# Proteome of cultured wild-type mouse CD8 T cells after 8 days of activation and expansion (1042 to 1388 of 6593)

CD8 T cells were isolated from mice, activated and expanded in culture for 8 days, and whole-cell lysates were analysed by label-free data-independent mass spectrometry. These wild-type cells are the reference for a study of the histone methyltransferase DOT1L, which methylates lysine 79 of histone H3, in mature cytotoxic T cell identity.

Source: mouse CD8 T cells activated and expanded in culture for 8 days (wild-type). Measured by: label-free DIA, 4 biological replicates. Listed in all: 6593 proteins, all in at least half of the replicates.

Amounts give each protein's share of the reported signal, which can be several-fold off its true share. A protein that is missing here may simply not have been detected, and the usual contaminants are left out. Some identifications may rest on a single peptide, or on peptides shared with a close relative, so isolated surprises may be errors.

gene	description	share (ppm)	found_in
G6pdx	Glucose-6-phosphate 1-dehydrogenase X	97	4/4
Lypla1	Acyl-protein thioesterase 1	97	4/4
Plaa	Phospholipase A-2-activating protein	97	4/4
Prmt5	Protein arginine N-methyltransferase 5	96	4/4
Dnm3	Dynamin-3	96	4/4
Fyb1	FYN-binding protein 1	96	4/4
Dctn2	Dynactin subunit 2	96	4/4
Stat5a/Stat5b	Signal transducer and activator of transcription 5A	96	4/4
Sptbn1	Spectrin beta chain, non-erythrocytic 1	96	4/4
Cd47	Leukocyte surface antigen CD47	96	4/4
Copg1	Coatomer subunit gamma-1	96	4/4
Ttn	Titin	96	4/4
Mcts1	Malignant T-cell-amplified sequence 1	96	4/4
Slc25a12	Electrogenic aspartate/glutamate antiporter SLC25A12, mitochondrial	96	4/4
Hnrnpul2	Heterogeneous nuclear ribonucleoprotein U-like protein 2	96	4/4
Dbnl	Drebrin-like protein	95	4/4
Rpl37a	Large ribosomal subunit protein eL43	95	4/4
Fkbp2	Peptidyl-prolyl cis-trans isomerase FKBP2	95	4/4
Samm50	Sorting and assembly machinery component 50 homolog	95	4/4
Ptpa	Serine/threonine-protein phosphatase 2A activator	95	4/4
Rad23a/Rad23b	UV excision repair protein RAD23 homolog A	95	4/4
Ndufv1	NADH dehydrogenase [ubiquinone] flavoprotein 1, mitochondrial	95	4/4
Ubtf	Nucleolar transcription factor 1	95	4/4
Aimp2	Aminoacyl tRNA synthase complex-interacting multifunctional protein 2	95	4/4
Elob	Elongin-B	95	4/4
Rbm8a	RNA-binding protein 8A	95	4/4
Pdcd5	Programmed cell death protein 5	95	4/4
Gng2	Guanine nucleotide-binding protein G(I)/G(S)/G(O) subunit gamma-2	94	4/4
Puf60	Poly(U)-binding-splicing factor PUF60	94	4/4
Spn	Leukosialin	94	4/4
Cwc22	Pre-mRNA-splicing factor CWC22 homolog	94	4/4
Mtarc2	Mitochondrial amidoxime reducing component 2	94	4/4
Pfas	Phosphoribosylformylglycinamidine synthase	94	4/4
H1-0	Histone H1.0	94	4/4
Map4	Microtubule-associated protein 4	93	4/4
Ccdc93	Coiled-coil domain-containing protein 93	93	4/4
Cul5	Cullin-5	93	4/4
Chchd3	MICOS complex subunit Mic19	93	4/4
Uchl5	Ubiquitin carboxyl-terminal hydrolase isozyme L5	93	4/4
Atp5mj	ATP synthase F(0) complex subunit j, mitochondrial	93	4/4
Tbc1d10c	Carabin	93	4/4
Gpd1l	Glycerol-3-phosphate dehydrogenase 1-like protein	93	4/4
Grhpr	Glyoxylate reductase/hydroxypyruvate reductase	92	4/4
Smarca4	SWI/SNF-related matrix-associated actin-dependent regulator of chromatin subfamily A member 4	92	4/4
Sp110	Sp110 nuclear body protein	91	4/4
Satb1	DNA-binding protein SATB1	91	4/4
Sh3bp1	SH3 domain-binding protein 1	91	4/4
Ppp3cb/Ppp3ca	Serine/threonine-protein phosphatase 2B catalytic subunit beta isoform	91	4/4
Lsm4	U6 snRNA-associated Sm-like protein LSm4	91	4/4
Ilf3	Interleukin enhancer-binding factor 3	91	4/4
Cpne3	Copine-3	91	4/4
Q3TQI7	Splicing factor C9orf78 homolog	90	4/4
Acsf2	Medium-chain acyl-CoA ligase ACSF2, mitochondrial	90	4/4
Lap3	Cytosol aminopeptidase	90	4/4
Nudcd3	NudC domain-containing protein 3	90	4/4
Xrn2	5'-3' exoribonuclease 2	90	4/4
Gspt1	Eukaryotic peptide chain release factor GTP-binding subunit ERF3A	90	4/4
Copb2	Coatomer subunit beta'	89	4/4
Fnbp1	Formin-binding protein 1	89	4/4
Atp5pf	ATP synthase peripheral stalk subunit F6, mitochondrial	88	4/4
Gbp2	Guanylate-binding protein 2	88	4/4
Trappc3	Trafficking protein particle complex subunit 3	88	4/4
Smarcb1	SWI/SNF-related matrix-associated actin-dependent regulator of chromatin subfamily B member 1	88	4/4
Prkcq	Protein kinase C theta type	88	4/4
Prpf6	Pre-mRNA-processing factor 6	88	4/4
Ppm1g	Protein phosphatase 1G	88	4/4
Tcerg1	Transcription elongation regulator 1	88	4/4
Htatsf1	17S U2 SnRNP complex component HTATSF1	88	4/4
Smu1	WD40 repeat-containing protein SMU1	88	4/4
Sod2	Superoxide dismutase [Mn], mitochondrial	87	4/4
Gspt2/Gspt1	Eukaryotic peptide chain release factor GTP-binding subunit ERF3B	87	4/4
Purb	Transcriptional regulator protein Pur-beta	87	4/4
Psmd9	26S proteasome non-ATPase regulatory subunit 9	87	4/4
Rdx	Radixin	87	4/4
Arsb	Arylsulfatase B	87	4/4
Arrb2	Beta-arrestin-2	87	4/4
Sec23b	Protein transport protein Sec23B	87	4/4
Edc3	Enhancer of mRNA-decapping protein 3	87	4/4
Strap	Serine-threonine kinase receptor-associated protein	87	4/4
Reep5	Receptor expression-enhancing protein 5	87	4/4
Cdk6	Cyclin-dependent kinase 6	87	4/4
Ppp6c	Serine/threonine-protein phosphatase 6 catalytic subunit	87	4/4
Mbnl1	Muscleblind-like protein 1	87	4/4
Dnajc7	DnaJ homolog subfamily C member 7	87	4/4
Gmfg	Glia maturation factor gamma	86	4/4
Hspa4l/Hspa4/Hsph1	Heat shock 70 kDa protein 4L	86	4/4
Ranbp3	Ran-binding protein 3	86	4/4
Gfus	GDP-L-fucose synthase	86	4/4
Ddx19a	ATP-dependent RNA helicase DDX19A	86	4/4
Cdc5l	Cell division cycle 5-like protein	86	4/4
Kit/Mapk1/Mapk3	Mast/stem cell growth factor receptor Kit	86	4/4
Srsf9	Serine/arginine-rich splicing factor 9	86	4/4
Actl6a	Actin-like protein 6A	86	4/4
Cnp	2',3'-cyclic-nucleotide 3'-phosphodiesterase	85	4/4
Ctsa	Lysosomal protective protein	85	4/4
Cd3g	T-cell surface glycoprotein CD3 gamma chain	85	4/4
Xpo1	Exportin-1	85	4/4
Calu	Calumenin	85	4/4
Dock10	Dedicator of cytokinesis protein 10	85	4/4
Efhd2	EF-hand domain-containing protein D2	85	4/4
Zc3hav1	Zinc finger CCCH-type antiviral protein 1	85	4/4
Stk26/Stk25	Serine/threonine-protein kinase 26	85	4/4
Hmgn5	High mobility group nucleosome-binding domain-containing protein 5	85	4/4
Psmd6	26S proteasome non-ATPase regulatory subunit 6	85	4/4
Lsm2	U6 snRNA-associated Sm-like protein LSm2	85	4/4
Ppp2r2a	Serine/threonine-protein phosphatase 2A 55 kDa regulatory subunit B alpha isoform	85	4/4
Gbp3	Guanylate-binding protein 3	85	4/4
Atp1b3	Sodium/potassium-transporting ATPase subunit beta-3	85	4/4
Tes	Testin	85	4/4
Polr2e	DNA-directed RNA polymerases I, II, and III subunit RPABC1	85	4/4
Fkbp8	Peptidyl-prolyl cis-trans isomerase FKBP8	85	4/4
Tomm40	Mitochondrial import receptor subunit TOM40 homolog	85	4/4
Dock8	Dedicator of cytokinesis protein 8	85	4/4
Cyb5r3	NADH-cytochrome b5 reductase 3	85	4/4
Arf5	ADP-ribosylation factor 5	84	4/4
Dennd4c	DENN domain-containing protein 4C	84	4/4
Impdh1	Inosine-5'-monophosphate dehydrogenase 1	84	4/4
Pds5a	Sister chromatid cohesion protein PDS5 homolog A	84	4/4
Wdr43	WD repeat-containing protein 43	84	4/4
Psmd7	26S proteasome non-ATPase regulatory subunit 7	84	4/4
Fdxr	NADPH:adrenodoxin oxidoreductase, mitochondrial	84	4/4
Rab14	Ras-related protein Rab-14	84	4/4
H2bc12	Histone H2B type 1-K	84	4/4
Nrm	Nurim	84	4/4
Zcchc8	Zinc finger CCHC domain-containing protein 8	84	4/4
M6pr	Cation-dependent mannose-6-phosphate receptor	84	4/4
Usp14	Ubiquitin carboxyl-terminal hydrolase 14	84	4/4
Cnbp	CCHC-type zinc finger nucleic acid binding protein	84	4/4
Smc4	Structural maintenance of chromosomes protein 4	84	4/4
Pitpna/Pitpnb	Phosphatidylinositol transfer protein alpha isoform	83	4/4
Wbp2	WW domain-binding protein 2	83	4/4
Acot13	Acyl-coenzyme A thioesterase 13	83	4/4
Acadvl	Very long-chain specific acyl-CoA dehydrogenase, mitochondrial	83	4/4
Man2b2	Epididymis-specific alpha-mannosidase	83	4/4
Tars1	Threonine--tRNA ligase 1, cytoplasmic	83	4/4
Ndufb4	NADH dehydrogenase [ubiquinone] 1 beta subcomplex subunit 4	83	4/4
Drg2	Developmentally-regulated GTP-binding protein 2	83	4/4
Pgrmc1	Membrane-associated progesterone receptor component 1	82	4/4
Isyna1	Inositol-3-phosphate synthase 1	82	4/4
Fdps	Farnesyl pyrophosphate synthase	82	4/4
Aacs	Acetoacetyl-CoA synthetase	82	4/4
B4galnt1	Beta-1,4 N-acetylgalactosaminyltransferase 1	82	4/4
Wdr77	Methylosome protein WDR77	82	4/4
Lamp1	Lysosome-associated membrane glycoprotein 1	82	4/4
Cds2	Phosphatidate cytidylyltransferase 2	82	4/4
Sar1b	Small COPII coat GTPase SAR1B	82	4/4
Pqbp1	Polyglutamine-binding protein 1	82	4/4
Hsph1	Heat shock protein 105 kDa	82	4/4
Wbp11	WW domain-binding protein 11	82	4/4
Tia1/Tial1	Cytotoxic granule associated RNA binding protein TIA1	82	4/4
Wdr12	Ribosome biogenesis protein WDR12	82	4/4
Pbdc1	Protein PBDC1	81	4/4
Arap1	Arf-GAP with Rho-GAP domain, ANK repeat and PH domain-containing protein 1	81	4/4
Tmem109	Voltage-gated monoatomic cation channel TMEM109	81	4/4
Tmem43	Transmembrane protein 43	81	4/4
Sf3b6	Splicing factor 3B subunit 6	81	4/4
Naa11/Naa10	N-alpha-acetyltransferase 11	81	4/4
Nras/Kras/Hras	GTPase NRas	81	4/4
Apex1	DNA repair nuclease/redox regulator APEX1	81	4/4
Map2k1/Map2k2	Dual specificity mitogen-activated protein kinase kinase 1	80	4/4
Eif3k	Eukaryotic translation initiation factor 3 subunit K	80	4/4
Snx12	Sorting nexin-12	80	4/4
Bag6	Large proline-rich protein BAG6	80	4/4
Mtch2	Mitochondrial carrier homolog 2	80	4/4
Rbm25	RNA-binding protein 25	80	4/4
Elmo2/Elmo1	Engulfment and cell motility protein 2	80	4/4
Bod1l	Biorientation of chromosomes in cell division protein 1-like 1	80	4/4
Irgm1	Immunity-related GTPase family M protein 1	80	4/4
Mtdh	Protein LYRIC	79	4/4
Lgals3bp	Galectin-3-binding protein	79	4/4
Paip2b/Paip2	Polyadenylate-binding protein-interacting protein 2B	79	4/4
Sgta	Small glutamine-rich tetratricopeptide repeat-containing protein alpha	79	4/4
Nmt1	Glycylpeptide N-tetradecanoyltransferase 1	79	4/4
Ppp1r18	Phostensin	79	4/4
Agfg1	Arf-GAP domain and FG repeat-containing protein 1	79	4/4
Akr1e2	1,5-anhydro-D-fructose reductase	79	4/4
Gimap9	GTPase IMAP family member 9	79	4/4
Cdipt	CDP-diacylglycerol--inositol 3-phosphatidyltransferase	79	4/4
Cnpy2	Protein canopy homolog 2	79	4/4
Rab6a	Ras-related protein Rab-6A	79	4/4
Sbno1	Protein strawberry notch homolog 1	79	4/4
Tmed2	Transmembrane emp24 domain-containing protein 2	79	4/4
Acap1	Arf-GAP with coiled-coil, ANK repeat and PH domain-containing protein 1	79	4/4
Timm13	Mitochondrial import inner membrane translocase subunit Tim13	79	4/4
Oxct1	Succinyl-CoA:3-ketoacid coenzyme A transferase 1, mitochondrial	79	4/4
Naa50	N-alpha-acetyltransferase 50	79	4/4
Rbm38	RNA-binding protein 38	79	4/4
Rrm1	Ribonucleoside-diphosphate reductase large subunit	79	4/4
Inpp5d	Phosphatidylinositol 3,4,5-trisphosphate 5-phosphatase 1	78	4/4
Acat2	Acetyl-CoA acetyltransferase, cytosolic	78	4/4
Abcf2	ATP-binding cassette sub-family F member 2	78	4/4
Adnp	Activity-dependent neuroprotector homeobox protein	78	4/4
Trip12	E3 ubiquitin-protein ligase TRIP12	78	4/4
Tpr	Nucleoprotein TPR	78	4/4
Sting1	Stimulator of interferon genes protein	78	4/4
Safb	Scaffold attachment factor B1	78	4/4
Ankrd44	Serine/threonine-protein phosphatase 6 regulatory ankyrin repeat subunit B	78	4/4
Srsf10	Serine/arginine-rich splicing factor 10	78	4/4
Snx3/Snx12	Sorting nexin-3	78	4/4
Pepd	Xaa-Pro dipeptidase	77	4/4
Pstpip1	Proline-serine-threonine phosphatase-interacting protein 1	77	4/4
Gnpda1	Glucosamine-6-phosphate deaminase 1	77	4/4
Gtpbp1	GTP-binding protein 1	77	4/4
Spr	Sepiapterin reductase	77	4/4
Pdcd11	Protein RRP5 homolog	77	4/4
Usp39	Ubiquitin carboxyl-terminal hydrolase 39	77	4/4
Mrpl44	Large ribosomal subunit protein mL44	77	4/4
Rras2	Ras-related protein R-Ras2	77	4/4
Ak3	GTP:AMP phosphotransferase AK3, mitochondrial	77	4/4
Ebp	3-beta-hydroxysteroid-Delta(8),Delta(7)-isomerase	77	4/4
Drg1	Developmentally-regulated GTP-binding protein 1	77	4/4
Cip2a	Protein CIP2A	76	4/4
Mtrex	Exosome RNA helicase MTR4	76	4/4
Sh3gl1	Endophilin-A2	76	4/4
Pi4ka	Phosphatidylinositol 4-kinase alpha	76	4/4
Edf1	Endothelial differentiation-related factor 1	76	4/4
Ndufa2	NADH dehydrogenase [ubiquinone] 1 alpha subcomplex subunit 2	76	4/4
Glod4	Glyoxalase domain-containing protein 4	76	4/4
Tmem30a	Cell cycle control protein 50A	76	4/4
Blmh	Bleomycin hydrolase	76	4/4
Rfc3	Replication factor C subunit 3	76	4/4
Ndufs3	NADH dehydrogenase [ubiquinone] iron-sulfur protein 3, mitochondrial	76	4/4
Rragc	Ras-related GTP-binding protein C	76	4/4
Brix1	Ribosome biogenesis protein BRX1 homolog	76	4/4
Crlf3	Cytokine receptor-like factor 3	75	4/4
Vbp1	Prefoldin subunit 3	75	4/4
Prpf31	U4/U6 small nuclear ribonucleoprotein Prp31	75	4/4
Lrrc8c	Volume-regulated anion channel subunit LRRC8C	75	4/4
Atp6v1b2	V-type proton ATPase subunit B, brain isoform	75	4/4
Pgm1	Phosphoglucomutase-1	75	4/4
Cyp51a1	Lanosterol 14-alpha demethylase	75	4/4
Pes1	Pescadillo homolog	75	4/4
Sil1	Nucleotide exchange factor SIL1	75	4/4
Gtf2i	General transcription factor II-I	74	4/4
Kcnab2	Voltage-gated potassium channel subunit beta-2	74	4/4
Larp7	La-related protein 7	74	4/4
Pycr2/Pycr1	Pyrroline-5-carboxylate reductase 2	74	4/4
Tmed9	Transmembrane emp24 domain-containing protein 9	74	4/4
Rasgrp2	RAS guanyl-releasing protein 2	74	4/4
Selenoh	Selenoprotein H	74	4/4
Srp9	Signal recognition particle 9 kDa protein	74	4/4
Cdk11b	Cyclin-dependent kinase 11B	74	4/4
Prpf40a	Pre-mRNA-processing factor 40 homolog A	74	4/4
Rab2a/Rab2b	Ras-related protein Rab-2A	74	4/4
Psmg2	Proteasome assembly chaperone 2	74	4/4
Nudt5	ADP-sugar pyrophosphatase	74	4/4
Srp54	Signal recognition particle subunit SRP54	74	4/4
Mrto4	mRNA turnover protein 4 homolog	73	4/4
Abcb1b/Abcb1a	ATP-dependent translocase ABCB1	73	4/4
Gnas	Guanine nucleotide-binding protein G(s) subunit alpha isoforms short	73	4/4
Acot9	Acyl-coenzyme A thioesterase 9, mitochondrial	73	4/4
Tmed10	Transmembrane emp24 domain-containing protein 10	73	4/4
Copg2/Copg1	Coatomer subunit gamma-2	73	4/4
Prpsap2/Prpsap1	Phosphoribosyl pyrophosphate synthase-associated protein 2	73	4/4
Nup35	Nucleoporin NUP35	73	4/4
Mov10	Putative helicase MOV-10	73	4/4
Pigu	GPI-anchor transamidase component PIGU	73	4/4
Ndufs7	NADH dehydrogenase [ubiquinone] iron-sulfur protein 7, mitochondrial	73	4/4
Smc3	Structural maintenance of chromosomes protein 3	73	4/4
Polr2f	DNA-directed RNA polymerases I, II, and III subunit RPABC2	73	4/4
Exosc5	Exosome complex component RRP46	73	4/4
Ctsc	Dipeptidyl peptidase 1	73	4/4
Luc7l3	Luc7-like protein 3	72	4/4
Hells	Lymphocyte-specific helicase	72	4/4
Epn1	Epsin-1	72	4/4
Vac14	Protein VAC14 homolog	72	4/4
Dnajb1	DnaJ homolog subfamily B member 1	72	4/4
Kif21b	Kinesin-like protein KIF21B	72	4/4
U2surp	U2 snRNP-associated SURP motif-containing protein	72	4/4
Fis1	Mitochondrial fission 1 protein	72	4/4
Vps36	Vacuolar protein-sorting-associated protein 36	72	4/4
Msh2	DNA mismatch repair protein Msh2	72	4/4
Srsf4	Serine/arginine-rich splicing factor 4	72	4/4
Stk4	Serine/threonine-protein kinase 4	72	4/4
Ablim1	Actin-binding LIM protein 1	72	4/4
Ppp6r1	Serine/threonine-protein phosphatase 6 regulatory subunit 1	72	4/4
Pola1	DNA polymerase alpha catalytic subunit	72	4/4
Crkl	Crk-like protein	72	4/4
Arfgef1	Brefeldin A-inhibited guanine nucleotide-exchange protein 1	72	4/4
Sh3bgrl	Adapter Sh3bgrl	72	4/4
Supt6h	Transcription elongation factor SPT6	72	4/4
Dnajc3	DnaJ homolog subfamily C member 3	71	4/4
Mbp	Myelin basic protein	71	4/4
Cd44	CD44 antigen	71	4/4
Gtpbp4	GTP-binding protein 4	71	4/4
Nup50	Nuclear pore complex protein Nup50	71	4/4
Serpine2	Glia-derived nexin	71	4/4
Abce1	ATP-binding cassette sub-family E member 1	71	4/4
Rasal3	RAS protein activator like-3	71	4/4
Mat2b	Methionine adenosyltransferase 2 subunit beta	71	4/4
Memo1	Protein MEMO1	71	4/4
Sbds	Ribosome maturation protein SBDS	71	4/4
Rtn4	Reticulon-4	71	4/4
Ccar1	Cell division cycle and apoptosis regulator protein 1	71	4/4
Zc3h18	Zinc finger CCCH domain-containing protein 18	71	4/4
Txndc12	Thioredoxin domain-containing protein 12	71	4/4
Eif5	Eukaryotic translation initiation factor 5	70	4/4
Gnb2	Guanine nucleotide-binding protein G(I)/G(S)/G(T) subunit beta-2	70	4/4
Acin1	Apoptotic chromatin condensation inducer in the nucleus	70	4/4
Suclg2	Succinate--CoA ligase [GDP-forming] subunit beta, mitochondrial	70	4/4
Polr2b	DNA-directed RNA polymerase II subunit RPB2	70	4/4
Tmco1	Calcium load-activated calcium channel	70	4/4
Rfc5	Replication factor C subunit 5	70	4/4
Raver1	Ribonucleoprotein PTB-binding 1	69	4/4
Eloc	Elongin-C	69	4/4
Hsd17b4	Peroxisomal multifunctional enzyme type 2	69	4/4
Inpp4b	Type II inositol 3,4-bisphosphate 4-phosphatase	69	4/4
Cycs	Cytochrome c, somatic	69	4/4
Chmp1b1/Chmp1b2	Charged multivesicular body protein 1B1	69	4/4
Ppp2ca	Serine/threonine-protein phosphatase 2A catalytic subunit alpha isoform	69	4/4
Pnn	Pinin	69	4/4
Cast	Calpastatin	69	4/4
Fyn	Tyrosine-protein kinase Fyn	69	4/4
Mical1	[F-actin]-monooxygenase MICAL1	68	4/4
Tmem14c	Transmembrane protein 14C	68	4/4
Rps6ka3	Ribosomal protein S6 kinase alpha-3	68	4/4
Copb1	Coatomer subunit beta	68	4/4
Parvg	Gamma-parvin	68	4/4
Cbfb	Core-binding factor subunit beta	68	4/4
Rpp30	Ribonuclease P protein subunit p30	68	4/4
Chordc1	Cysteine and histidine-rich domain-containing protein 1	68	4/4
Usp7	Ubiquitin carboxyl-terminal hydrolase 7	68	4/4
Nolc1	Nucleolar and coiled-body phosphoprotein 1	68	4/4
Cnot1	CCR4-NOT transcription complex subunit 1	68	4/4
Tmed5	Transmembrane emp24 domain-containing protein 5	68	4/4
Plin3	Perilipin-3	68	4/4
Hpcal1	Hippocalcin-like protein 1	68	4/4
Unc119b/Unc119	Protein unc-119 homolog B	68	4/4
Wdr18	WD repeat-containing protein 18	68	4/4
Stk3/Stk4	Serine/threonine-protein kinase 3	68	4/4
Mug1	Murinoglobulin-1	68	4/4
Acads	Short-chain specific acyl-CoA dehydrogenase, mitochondrial	68	4/4
Sfxn3	Sideroflexin-3	68	4/4
Pam16	Mitochondrial import inner membrane translocase subunit TIM16	68	4/4
Ndufa6	NADH dehydrogenase [ubiquinone] 1 alpha subcomplex subunit 6	68	4/4
Idh2	Isocitrate dehydrogenase [NADP], mitochondrial	67	4/4
Aak1	AP2-associated protein kinase 1	67	4/4
Apoo	MICOS complex subunit Mic26	67	4/4
Ifngr1	Interferon gamma receptor 1	67	4/4
Zmpste24	CAAX prenyl protease 1 homolog	67	4/4
Frk	Tyrosine-protein kinase FRK	67	2/4
Rsu1	Ras suppressor protein 1	67	4/4
Nup107	Nuclear pore complex protein Nup107	67	4/4
Pspc1	Paraspeckle component 1	67	4/4
Hmgb3	High mobility group protein B3	67	4/4
Mbd2	Methyl-CpG-binding domain protein 2	67	4/4
Krt19	Keratin, type I cytoskeletal 19	67	4/4